Splicing factor 3B subunit 5 (SF3B5), Sus scrofa

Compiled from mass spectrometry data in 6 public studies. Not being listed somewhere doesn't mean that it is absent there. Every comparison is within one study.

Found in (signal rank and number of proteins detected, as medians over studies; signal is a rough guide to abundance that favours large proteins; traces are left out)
• pancreas [#1600 of 6500 (2 studies, 700 to 2600)]
• pancreatic ductal organoids [#2200 of 8300 (1 study)]
• lung [#1500 of 2400 (1 study)]
• airway leukocytes [#1600 of 2400 (1 study)]
• skeletal muscle [#1800 of 3000 (1 study)]
• longissimus dorsi muscle [#2400 of 5100 (1 study)]

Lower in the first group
• 6 months vs 0 months old, large-body Lijiang pigs — longissimus dorsi muscle of large-body Lijiang pigs — 2.5x (n=3)
• 6 months vs 0 months old, small-body Lijiang pigs — longissimus dorsi muscle of small-body Lijiang pigs — 2.5x (n=3)